Title: SCO2816 (Luciferase-like domain-containing protein), Streptomyces coelicolor

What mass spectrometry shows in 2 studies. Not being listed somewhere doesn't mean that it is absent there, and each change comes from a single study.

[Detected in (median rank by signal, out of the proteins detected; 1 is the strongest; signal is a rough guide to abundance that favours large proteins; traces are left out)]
- cultured cells | #930 of 2100 (1 study)

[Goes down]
- 41 h vs 29 h after inoculation (after vs before phosphate depletion) [mycelium of Streptomyces coelicolor M145 from batch fermentations]: 1.8x (n=3)
- M1152 vs M145 at 33 h after inoculation [mycelium of Streptomyces coelicolor M1152 from batch fermentations vs mycelium of Streptomyces coelicolor M145 from batch fermentations]: 3.5x (n=3)
- strain 2H1A vs wild type [Streptomyces coelicolor colonies grown on SFM agar]: 2.4x (n=3)
- strain 2H1I vs wild type [Streptomyces coelicolor colonies grown on SFM agar]: 1.5x (n=3)
- strain 8H1B vs wild type [Streptomyces coelicolor colonies grown on SFM agar]: 1.8x (n=3)
- strain 9H1A vs wild type [Streptomyces coelicolor colonies grown on SFM agar]: 2x (n=3)
- strain 9H1B vs wild type [Streptomyces coelicolor colonies grown on SFM agar]: 1.5x (n=3)